## PUS1 Pseudouridine synthase 1 in Gallus gallus

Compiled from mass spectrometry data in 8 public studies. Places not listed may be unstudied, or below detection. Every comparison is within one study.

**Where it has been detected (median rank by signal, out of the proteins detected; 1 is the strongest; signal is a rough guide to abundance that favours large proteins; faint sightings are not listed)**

- chondrogenic micromass culture: rank 1300 of 5900 (1 study)
- DT40 cells: rank 1400 of 5100 (2 studies, 1400 to 1500)
- midbrain: rank 1800 of 5800 (1 study)
- liver: rank 3700 of 5300 (1 study)
- bursa of Fabricius (Gallus gallus with Reticuloendotheliosis virus): rank 3800 of 5600 (1 study)
- brain: rank 4400 of 6300 (1 study)

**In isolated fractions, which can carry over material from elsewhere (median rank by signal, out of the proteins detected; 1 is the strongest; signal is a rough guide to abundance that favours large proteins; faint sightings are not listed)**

- DT40 cells, chromatin: rank 680 of 4200 (1 study)

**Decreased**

- day 15 vs day 1 of chondrogenic culture [chondrogenic micromass cultures from chicken embryonic limb bud chondroprogenitor cells]: 1.8× (n=3)
- day 6 vs day 1 of chondrogenic culture [chondrogenic micromass cultures from chicken embryonic limb bud chondroprogenitor cells]: 1.7× (n=3)

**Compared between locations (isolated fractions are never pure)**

- migrasomes (collagen) vs cell body [Gallus gallus embryo cells]: 1.3× lower (n=3)